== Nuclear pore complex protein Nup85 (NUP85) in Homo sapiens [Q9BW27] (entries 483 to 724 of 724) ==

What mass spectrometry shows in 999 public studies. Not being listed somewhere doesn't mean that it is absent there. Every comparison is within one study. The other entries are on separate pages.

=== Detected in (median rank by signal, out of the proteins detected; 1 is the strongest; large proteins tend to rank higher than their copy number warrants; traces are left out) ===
retinal pigment epithelium: no. 3000 of 7100 (1 study)
peripheral blood leukocytes: no. 2200 of 4100 (1 study)
NCI-H1650 cells: no. 2000 of 3300 (1 study)
microglia: no. 3000 of 7200 (1 study)
pancreas: no. 2800 of 6300 (2 studies, 2700 to 2900)
HUVEC-CS cells: no. 2700 of 5900 (1 study)
DLD-1 cells: no. 2400 of 4600 (7 studies, 1400 to 3300)
hepatocytes: no. 2500 of 4800 (4 studies, 2300 to 2900)
ovarian carcinoma: no. 2400 of 4400 (1 study)
MD55A3 cells: no. 3100 of 7700 (1 study)
double-positive cells: no. 2700 of 5800 (1 study)
cortical organoids: no. 2500 of 4900 (4 studies, 1300 to 2800)
neurons: no. 2700 of 5800 (1 study)
SiHa cells (Homo sapiens with Human papillomavirus type 16): no. 2200 of 3900 (1 study)
adipose-derived stem cells: no. 2000 of 3100 (1 study)
bronchial epithelial cells: no. 2700 of 5500 (1 study)
HFFF2 cells (Homo sapiens with Human betaherpesvirus 5): no. 3000 of 6800 (1 study)
lung: no. 2800 of 5800 (5 studies, 1800 to 3500)
HLE-B3 cells: no. 2500 of 4600 (1 study)
intestinal organoid monolayers (Homo sapiens with microbial community): no. 2900 of 6300 (1 study)
dermal microvascular endothelial cells: no. 3000 of 6700 (2 studies, 1900 to 4100)
brain: no. 2700 of 5700 (2 studies, 2200 to 3300)
keratinocytes: no. 2300 of 4200 (3 studies, 1900 to 3300)
urothelial cells: no. 3200 of 7500 (1 study)
cytotrophoblast progenitor cells: no. 2000 of 2900 (1 study)
pericytes (Homo sapiens with Human immunodeficiency virus 1 with Severe acute respiratory syndrome coronavirus 2): no. 2900 of 6500 (1 study)
intestinal epithelial cell monolayers: no. 2700 of 5500 (1 study)
liver spheroids: no. 2800 of 5900 (1 study)
olfactory mucosa: no. 2100 of 3300 (1 study)
limbal epithelial stem cells: no. 2300 of 4100 (1 study)
LGG275 astrocytoma cells: no. 2700 of 5300 (1 study)
urothelial cells (Homo sapiens with BK polyomavirus): no. 3200 of 7500 (1 study)
NT2-D1 cells: no. 2600 of 4800 (1 study)
thoracic aorta: no. 3100 of 6800 (1 study)
AMO-1 cells: no. 2700 of 5300 (1 study)
LNCaP AI cells: no. 3000 of 6700 (1 study)
OKF6/TERT1 cells: no. 2400 of 4100 (1 study)
dermal lymphatic endothelial cells: no. 2500 of 4600 (1 study)
kidney: no. 2800 of 5400 (2 studies, 2200 to 3300)
Caki-1 cells: no. 2200 of 3400 (1 study)
telencephalic organoids: no. 2900 of 5900 (1 study)
neutrophils: no. 2100 of 3200 (3 studies, 1800 to 2300)
pericytes (Homo sapiens with Severe acute respiratory syndrome coronavirus 2): no. 3000 of 6500 (1 study)
vertebra: no. 2900 of 5700 (1 study)
pancreatic tumor: no. 3400 of 8200 (2 studies, 2800 to 4100)
fibroblasts (Homo sapiens with Human betaherpesvirus 5): no. 3100 of 6900 (1 study)
glioblastoma primary cells: no. 2100 of 3200 (1 study)
SK-HEP-1 cells: no. 2300 of 3600 (1 study)
epidermal keratinocytes: no. 2200 of 3400 (2 studies, 1900 to 2600)
pancreatic duct-like organoids: no. 2700 of 5200 (2 studies, 2600 to 2800)
tumor: no. 3000 of 6200 (1 study)
HFFF-TERT fibroblasts: no. 3200 of 6900 (2 studies, 3000 to 3400)
patient-derived tumoroids: no. 3100 of 6600 (1 study)
CHME3 cells: no. 2400 of 3800 (1 study)
adrenal gland: no. 3200 of 6900 (2 studies, 2500 to 3900)
HaCaT cells (Homo sapiens with Human alphaherpesvirus 1): no. 2900 of 5800 (1 study)
umbilical vein endothelial cells: no. 2900 of 5600 (4 studies, 1300 to 3700)
IMR-90 cells: no. 3300 of 7500 (1 study)
ChiPS4 cells: no. 2400 of 3900 (1 study)
low-density neutrophils: no. 2200 of 3200 (1 study)
pancreatic islets: no. 2900 of 5800 (2 studies, 2900 to 3000)
monocyte-derived macrophages: no. 2900 of 5800 (4 studies, 2400 to 3600)
bronchial epithelial cells (Homo sapiens with Severe acute respiratory syndrome-related coronavirus): no. 2800 of 5400 (1 study)
lung adenocarcinoma cells: no. 3300 of 7100 (2 studies, 3100 to 3500)
HFFF-TERT fibroblasts (Homo sapiens with Vaccinia virus): no. 3200 of 6900 (2 studies, 3000 to 3500)
SK-BR-3 cells: no. 2900 of 5600 (3 studies, 2200 to 3500)
MAST109 cells: no. 3700 of 8700 (1 study)
stem cell-derived cardiomyocyte aggregates: no. 2500 of 4000 (1 study)
colon: no. 2600 of 4400 (3 studies, 2000 to 4000)
anterior lens capsule: no. 2900 of 5500 (1 study)
colon mucosa: no. 2700 of 4600 (2 studies, 2400 to 2900)
bronchial epithelial cells (Homo sapiens with Severe acute respiratory syndrome coronavirus 2): no. 2900 of 5400 (1 study)
colorectal adenoma: no. 2800 of 5200 (2 studies, 2600 to 3000)
JSQ-3 cells: no. 2300 of 3300 (1 study)
C3A cells: no. 2300 of 3400 (1 study)
placenta barrier model: no. 3300 of 7000 (1 study)
fibroblasts (Homo sapiens with human cytomegalovirus): no. 3200 of 6600 (1 study)
Mast97 cells: no. 3700 of 8700 (1 study)
midbrain organoids: no. 3200 of 6300 (1 study)
kidney tubulointerstitium: no. 3300 of 6800 (1 study)
teratoma: no. 2300 of 3400 (1 study)
exocrine pancreas: no. 3100 of 5800 (2 studies, 2800 to 3400)
synovial membrane: no. 3400 of 7000 (1 study)
peripheral blood mononuclear cells: no. 3200 of 6100 (4 studies, 1100 to 3800)
high-grade glioma: no. 2700 of 4600 (1 study)
CD4+CCR6+ T cells: no. 2900 of 5000 (1 study)
BT40 cells: no. 2800 of 4600 (1 study)
soleus muscle: no. 3100 of 5800 (1 study)
tonsil: no. 2900 of 5000 (1 study)
liver: no. 2900 of 5000 (8 studies, middle half 2600 to 3200)
honeycomb cyst airway: no. 2400 of 3500 (1 study)
brain organoids (Homo sapiens with Oropouche virus): no. 3000 of 5200 (1 study)
BeWo b30 cells: no. 2600 of 4000 (1 study)
MCF7 and T47D cells: no. 3600 of 7400 (1 study)
monocyte-derived mature dendritic cells (Homo sapiens with Human alphaherpesvirus 1): no. 2600 of 3900 (1 study)
renal proximal tubular epithelial cells (Homo sapiens with BK polyomavirus): no. 3600 of 7500 (1 study)
HFFF-TERT fibroblasts (Homo sapiens with human cytomegalovirus): no. 3200 of 5800 (1 study)
RPTEC/TERT1 cells: no. 2600 of 4000 (1 study)
colon goblet cells: no. 3400 of 6800 (1 study)
KCNR cells: no. 3900 of 8700 (1 study)
subcutaneous adipose tissue: no. 2700 of 3900 (1 study)
meibomian gland carcinoma cells: no. 2600 of 3800 (1 study)
iPSC-derived midbrain dopaminergic neurons: no. 3500 of 6800 (2 studies, 3300 to 3700)
skin fibroblasts: no. 2900 of 4500 (6 studies, 1700 to 3600)
HFFF2 cells: no. 3500 of 6700 (1 study)
NBL-S cells: no. 2700 of 3900 (1 study)
renal proximal tubular epithelial cells: no. 3800 of 7500 (1 study)
skull: no. 3100 of 5100 (1 study)
cardiac organoids: no. 3200 of 5100 (2 studies, 2500 to 3800)
kidney cortex: no. 3500 of 6200 (1 study)
bile duct: no. 3000 of 4600 (1 study)
skin: no. 3200 of 5200 (3 studies, 2600 to 3200)
mesangial cells: no. 3700 of 6800 (1 study)
left ventricle: no. 3700 of 6700 (2 studies, 3300 to 4000)
breast: no. 3600 of 6600 (2 studies, 3600 to 3700)
exocrine pancreas parenchyma: no. 3400 of 5900 (1 study)
MRC-5 cells: no. 3100 of 4700 (2 studies, 2400 to 3800)
dental pulp stem cells: no. 3000 of 4400 (1 study)
jejunal enterocytes: no. 3600 of 6200 (1 study)
luminal progenitor cells: no. 3500 of 5800 (1 study)
gingival fibroblasts (Homo sapiens with Human alphaherpesvirus 1): no. 3400 of 5200 (1 study)
prefrontal cortex: no. 4400 of 8500 (1 study)
kidney tubules: no. 3400 of 5000 (1 study)
MRC-5 cells (Homo sapiens with Simian adenovirus Y25 with Severe acute respiratory syndrome coronavirus 2): no. 3800 of 5900 (1 study)
jejunal mucosa: no. 4000 of 6400 (1 study)
iPSC-derived dopaminergic neurons: no. 4700 of 8800 (1 study)
white matter: no. 4400 of 6900 (1 study)
hippocampal graft (Homo sapiens with Mus musculus): no. 5300 of 7600 (1 study)

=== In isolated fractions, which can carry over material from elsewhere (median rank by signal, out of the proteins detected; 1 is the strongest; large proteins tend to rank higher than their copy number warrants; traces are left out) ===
naive pluripotent stem cells, chromatin: no. 380 of 5600 (1 study)
SHEP21N cells, membranes: no. 420 of 3200 (1 study)
HEK293 cells, chromatin: no. 530 of 4500 (1 study)
PC-3 cells, membranes: no. 550 of 4600 (1 study)
HCT116 cells, nucleus: no. 430 of 2700 (3 studies, 250 to 590)
KBM-7 cells, chromatin: no. 520 of 3200 (1 study)
foreskin fibroblasts, nucleus: no. 660 of 4500 (1 study)
fetal cortex cerebroids, insoluble extracellular matrix fraction: no. 540 of 2500 (1 study)
fibroblasts, nucleus (Homo sapiens with Murine respirovirus): no. 920 of 6600 (1 study)
fibroblasts, nucleus: no. 970 of 6600 (1 study)
Huh7 cells, nucleus: no. 840 of 4200 (1 study)
U2OS cells, chromatin: no. 880 of 4400 (2 studies, 500 to 1300)
HEK293 cells, Sarkosyl-soluble fraction: no. 780 of 3300 (1 study)
pancreatic cancer cell lines, nucleus: no. 750 of 2800 (1 study)
RS4;11 cells, cell surface: no. 750 of 2600 (1 study)
RPE1 cells, chromatin: no. 1000 of 4600 (1 study)
U2OS cells, microtubule-enriched residue: no. 840 of 2800 (1 study)
HEK293F cells, nucleus: no. 1200 of 5100 (1 study)
MDA-MB-231 cells, nucleus: no. 1100 of 4600 (1 study)
SU-DHL-5 cells, chromatin: no. 990 of 3400 (1 study)
iPSC-derived cardiac fibroblast matrix, decellularized extracellular matrix: no. 1300 of 5700 (1 study)
glioblastoma cells, mitochondria-associated membranes: no. 1700 of 7500 (1 study)

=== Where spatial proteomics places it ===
nucleus: NCI-H727 cells, U2OS cells, liver, SGBS adipocytes, SGBS preadipocytes
chromatin: CFBE41o- cells, A549 cells

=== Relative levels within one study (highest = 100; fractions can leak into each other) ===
RS4;11 cells cell surface 100, KOPN-8 cells cell surface 90, BEL-1 cells cell surface 84, BV-173 cells cell surface 50, down to TOM-1 cells cell surface 23
HL-60 cells 100, MM6 cells 64, Mono-Mac-6 cells 63, THP-1 cells 61, down to HEL92.1.7 cells 37
induced pluripotent stem cells 100, iPSC-derived endothelial cells 31, HUVEC 19
HCT116 cells 100, U2OS cells 91, HEK293T cells 73, RPE1 cells 51
A431 cells 100, BLM cells 93, LPS141 cells 79, Jurkat cells 76, down to MCF7 cells 49
PANC-1 cells 100, HPAC cells 75, MIA PaCa-2 cells 73, AsPC-1 cells 66, down to Panc 10.05 cells 56
fractions of HEK293T cells: REEP5-positive ER membrane vesicles 100, microsomes 70, whole 41

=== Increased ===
triple-negative breast tumor vs matched adjacent non-tumor tissue — surgically resected breast tissue from patients with triple-negative breast cancer — 1.7x (n=9)
MG132 vs DMSO in complete medium — human HEK293T cells — 1.8x (n=4)
MG132 vs DMSO in cysteine-free medium — human HEK293T cells — 2.4x (n=4)
MLN4924 vs DMSO in cysteine-free medium — human HEK293T cells — 1.6x (n=4)
day 5 vs day 3 of doxycycline-induced NGN3 differentiation — human NGN3-inducible iPSC-derived neurons (NGN3m line) differentiated in culture — 1.6x (n=3)
imatinib-resistant ImR vs parental K562, both drug-free — human K562 chronic myeloid leukemia cells and their imatinib-resistant derivative ImR — 1.4x (n=4)
hepatocellular carcinoma tumor vs adjacent non-tumor tissue — liver tissue from patients with hepatocellular carcinoma — 2x (n=124)
oxaliplatin vs untreated, both with OGT knockdown — human SW620 colorectal cancer cells — 2.5x (n=3)
MVA infection (12 h) vs mock-infected (12 h) — PMA-differentiated human THP-1 macrophages — 1.3x (n=2)

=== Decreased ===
day 43 vs day 0 of differentiation — human cerebral organoids derived from stem cells — 1.4x (n=4)
day 70 vs day 0 of differentiation — human cerebral organoids derived from stem cells — 1.6x (n=4)
day 120 vs day 0 of differentiation — human cerebral organoids derived from stem cells — 1.7x (n=4)
conversion into adipocyte-like cells vs non-converted fibroblasts — normal human dermal fibroblasts cultured in vitro — 4x (n=6)
induced hepatocytes vs iPSCs, both control — induced hepatocytes differentiated from human iPSCs in culture vs human induced pluripotent stem cells — 1.5x (n=5)
Ngn2-induced neurons (18 days) vs hiPSCs — human hiPSC-derived Ngn2-induced neurons vs human hiPSCs — 1.6x (n=2)
day 1 vs day 0 of neuronal differentiation — H9 human embryonic stem cells differentiating into induced neurons by NGN2 induction — 1.7x (n=2)
day 2 vs day 0 of neuronal differentiation — H9 human embryonic stem cells differentiating into induced neurons by NGN2 induction — 2.1x (n=2)
day 4 vs day 0 of neuronal differentiation — H9 human embryonic stem cells differentiating into induced neurons by NGN2 induction — 2.4x (n=2)
day 6 vs day 0 of neuronal differentiation — H9 human embryonic stem cells differentiating into induced neurons by NGN2 induction — 2.1x (n=2); this study has 3 more such comparisons
day 60 vs day 5 of maturation, wild type — human iPSC-derived cardiomyocytes — 3.3x (n=3)
iPSC-derived endothelial cells (day 21) vs undifferentiated iPSCs — human iPSC-derived endothelial cells vs human induced pluripotent stem cells — 2.5x (n=3)
day 21 of neuronal differentiation vs undifferentiated iPSCs — human KOLF2.1J iPSCs differentiated into neurons in culture — 1.6x (n=5)
day 28 of neuronal differentiation vs undifferentiated iPSCs — human KOLF2.1J iPSCs differentiated into neurons in culture — 2.4x (n=5)
day 17 of differentiation vs day 0 iPSCs — human Ff-I01 iPSCs differentiated into hepatocyte-like cells in 2D culture — 1.5x (n=2)
day 21 of differentiation vs day 0 iPSCs — human Ff-I01 iPSCs differentiated into hepatocyte-like cells in 2D culture — 1.9x (n=3)
MYLIP knockdown vs non-targeting control — lysosomes isolated by Lyso-IP from human K562 CRISPRi cells (total lysosomal extract) — 1.4x (n=3)
day 15 of differentiation vs day 0, wild type — human LUHMES cells differentiated towards neurons in culture — 2x (n=3)
M1 macrophages vs monocytes — monocyte-derived myeloid cells from healthy human blood donors vs monocytes from healthy human blood donors — 2.5x (n=3)
M2 macrophages vs monocytes — monocyte-derived myeloid cells from healthy human blood donors vs monocytes from healthy human blood donors — 3.5x (n=3)
palbociclib (7 days) vs DMSO, in serum-containing medium — human MDA-MB-231 breast cancer cells — 1.7x (n=2)
palbociclib (7 days) vs DMSO, serum-free medium for the last 24 h — human MDA-MB-231 breast cancer cells — 1.5x (n=3)
IGF1 supplementation vs none, day 3 of differentiation — primary human myotubes differentiated in culture from skeletal muscle myoblasts in serum-free medium — 1.5x (n=4)
IGF1 supplementation vs none, day 5 of differentiation — primary human myotubes differentiated in culture from skeletal muscle myoblasts in serum-free medium — 1.7x (n=4)
IGF1 supplementation vs none, day 7 of differentiation — primary human myotubes differentiated in culture from skeletal muscle myoblasts in serum-free medium — 1.6x (n=4)
IGF1 supplementation vs none, day 8 of differentiation — primary human myotubes differentiated in culture from skeletal muscle myoblasts in serum-free medium — 1.9x (n=4); this study has 2 more such comparisons
day 3 vs day 0 of neuronal induction, 2D culture — human ReNcell neural stem cells differentiated into neurons — 1.3x (n=2)
day 8 vs day 0 of neuronal induction, 2D culture — human ReNcell neural stem cells differentiated into neurons — 1.6x (n=2)
day 18 vs day 0 of neuronal induction, 2D culture — human ReNcell neural stem cells differentiated into neurons — 1.8x (n=2)
aging vs control — human WI-38 fibroblast cells — 1.5x

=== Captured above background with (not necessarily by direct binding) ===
GFP-USP11(C318S) pull-down vs GFP alone — anti-GFP pull-downs from human 293 cells — quantified only in USP11 C318S (n=3)
FLAG-SPSB1 pull-down vs empty vector pull-down — anti-FLAG pull-downs from human 293FT cells — 17x (n=4)
ARNTL pull-down vs IgG, enzalutamide-resistant 42D cells — RIME pull-downs from human 42D enzalutamide-resistant prostate cancer cells — 11x (n=4)
APEX-KCNK3 pull-down vs YFP or empty-vector control — streptavidin pull-downs of biotinylated proteins from human cells expressing APEX constructs — quantified only in APEX-KCNK3 (n=3)
IQGAP3 promoter region 1 DNA pull-down vs control pull-down — biotinylated DNA pull-downs from nuclear extracts of human glioblastoma stem cells — 6.4x (n=2)
IQGAP3 promoter region 2 DNA pull-down vs control pull-down — biotinylated DNA pull-downs from nuclear extracts of human glioblastoma stem cells — 6.4x (n=2)
TSR1-GFP pull-down vs untagged control — anti-GFP pull-downs from human HCT116 cells — 4.8x (n=3)
wild-type Sec61b pull-down vs control pull-down — Sec61b pull-downs from human HEK293 cells — quantified only in Sec61b WT (n=2)
wild-type Sec61b pull-down with ER stress-inducing drug vs control pull-down — Sec61b pull-downs from human HEK293 cells — quantified only in Sec61b WT + drug (n=2)
P44L HA-N-MYC pull-down vs control pull-down — anti-HA pull-downs from human HEK293 cells — 3.9x (n=2)
BmTyr with Cu labeling vs untransfected — human HEK293T cells, nucleus proximity-labeling samples — quantified only in BmTyr Cu (n=3)
FLAG-Nup50 (aa 1-120) pull-down vs empty vector — anti-FLAG pull-downs from human HEK293T cells — quantified only in FLAG-Nup50 1-120 (n=3)
Af1521 beads vs empty beads, with wild-type PARP14 expressed — Af1521 macrodomain pull-downs from human HEK293T cells expressing YFP-PARP14 vs empty control-bead pull-downs from human HEK293T cells expressing YFP-PARP14 — quantified only in WT Af1521 (n=5, technical repeats)
HA-FBXO31(ΔF-box, D334N) pull-down vs no-bait control, untreated cells — anti-HA pull-downs from FBXO31-knockout human HEK293T cells expressing HA-FBXO31(ΔF-box, D334N) vs FBXO31-knockout human HEK293T cells without HA-tagged bait, anti-HA pull-downs — quantified only in D334N IP (n=3)
APEX2-lamin A fusion vs free APEX2 — streptavidin pull-downs of biotinylated proteins from live human HEK293T cells expressing APEX2 constructs — 2.3x (n=4)
StcE E447D pull-down vs unenriched lysate — StcE E447D mucin pull-downs from human K562 leukemia cell lysate vs human K562 leukemia cell lysate — 14x (n=3)
ARNTL pull-down vs IgG, cells in FBS — RIME pull-downs from human LNCaP prostate cancer cells — 3.7x (n=4)
ARNTL pull-down vs IgG, cells treated with enzalutamide for 48 h — RIME pull-downs from human LNCaP prostate cancer cells — 4.3x (n=4)
Flag-UBL3 pull-down vs Flag-UBL3 C113/114A mutant pull-down — anti-FLAG pull-downs from human MDA-MB-231 cells — 7.1x (n=3)
V5-CT45 pull-down vs V5 alone — anti-V5 pull-downs from human OVCAR5 ovarian cancer cells — quantified only in OVCAR5 V5-CT45 (n=3)
HA-FLAG-CCNF pull-down vs HA-FLAG-TBC1D7 pull-down — anti-HA pull-downs from human SH-SY5Y cells stably expressing HA-FLAG-tagged proteins — quantified only in CCNF bait (n=3)
StcE E447D pull-down vs unenriched lysate — StcE E447D mucin pull-downs from human SK-BR-3 breast cancer cell lysate vs human SK-BR-3 breast cancer cell lysate — 12x (n=3)
surface-biotinylated capture vs control capture, normoxia — streptavidin pull-downs from human U87MG glioma cells — quantified only in Surface normoxia (n=3)

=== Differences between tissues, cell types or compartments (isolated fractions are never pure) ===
embryonal carcinoma cells vs foreskin fibroblasts — Homo sapiens — quantified only in EC cells (n=3)
primary adipocytes vs stromal vascular fraction — Homo sapiens — 5.8x lower (n=7)
nucleus vs cytosol, resting cells — Homo sapiens CD4+ T cells — 5.1x higher (n=3)
isolated cerebral vessels vs bulk cortical tissue — cortical brain tissue of healthy adult humans — 13x higher (n=4)
nucleus vs cytoplasm in mock-infected cells — Homo sapiens cultured cells — 16x higher (n=4)
supermeres vs extracellular vesicle pellet, 2D culture — conditioned medium of human DiFi colorectal cancer cells — quantified only in EV pellet 2D (n=3)
embryonic stem cells vs foreskin fibroblasts — Homo sapiens — quantified only in hESCs (n=3)
foreskin fibroblasts vs HS980 embryonic stem cells — Homo sapiens — 1.4x lower (n=3)
nuclear vs cytoplasmic fraction, mock-infected — Homo sapiens foreskin fibroblasts — 21x higher (n=3)
HCT116 vs HCT15 cells, both with BSA vehicle — Homo sapiens — 1.9x higher (n=6)
nuclear fraction vs cytoplasmic fraction — Homo sapiens HEK293F cells — 6.4x higher (n=4)
microsomes vs cell lysate — human HEK293T cells expressing cleavable epitope-tagged REEP5 — 1.4x higher (n=3)
HUVECs vs iPSCs — Homo sapiens — 4.5x lower (n=3)
neurites vs somata, wild-type ZNF804A — Homo sapiens iPSC-derived cortical neurons — 2.7x lower (n=5)
KURAMOCHI vs NIHOVCAR3 cells — Homo sapiens — 1.6x lower (n=6)
hSYN1::dTomato+ neurons vs SOX2::EGFP+ progenitors at day 40 — Homo sapiens — 1.4x lower (n=3)
whole adipose tissue vs stromal vascular fraction — Homo sapiens — 1.6x lower (n=7)

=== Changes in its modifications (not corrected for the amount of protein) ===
K92 acetylation (Q9BW27): HDAC3 knockout with catalytically inactive HDAC3 vs wild type — human HAP1 cells — 1.4x higher (n=3)
S617 phosphorylation (Q9BW27): additional 10% serum (10 min) vs untreated — human SU-DHL-4 cells — 30x higher (n=4)
S652 phosphorylation (Q9BW27): DYRK1A(WT)-SFB overexpression vs parental — human RPE-1 retinal pigment epithelial cells — 2x lower (n=4)
S652 phosphorylation (Q9BW27): kinase-dead DYRK1A(K188R)-SFB vs wild-type DYRK1A-SFB overexpression — human RPE-1 retinal pigment epithelial cells — 1.8x higher (n=4)